## MCJ (DNAJC15) knockdown in human MCF7 breast cancer cells: positive-ion metabolites

MCJ, encoded by DNAJC15, is a small J-domain protein of the inner mitochondrial membrane that dampens respiration by restraining complex I. Losing it is thought to raise mitochondrial ATP production, which may help drug-resistant cancer cells power ABC transporter drug pumps. Here MCJ was knocked down with siRNA in chemosensitive MCF7 breast cancer cells and compared with control-transfected cells by positive-mode LC-MS metabolomics.

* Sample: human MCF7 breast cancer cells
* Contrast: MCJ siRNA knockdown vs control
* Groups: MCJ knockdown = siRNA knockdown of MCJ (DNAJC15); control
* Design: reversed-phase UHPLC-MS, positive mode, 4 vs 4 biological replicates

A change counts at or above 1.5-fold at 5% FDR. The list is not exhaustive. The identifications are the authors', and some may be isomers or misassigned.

Of 66 compounds tested, none was higher and 1 lower in “MCJ knockdown” than in “control”.

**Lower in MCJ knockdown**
Sphingosine: 2.1×, 4/4 agree.

Sphingosine, the long-chain base of sphingolipids and a precursor of sphingosine 1-phosphate, was the one positive-mode metabolite that fell after knockdown, by about 2.1-fold, and none of the 66 measured metabolites rose. Because the knockdown is transient, any effect may depend on how completely MCJ protein was depleted at the time of harvest.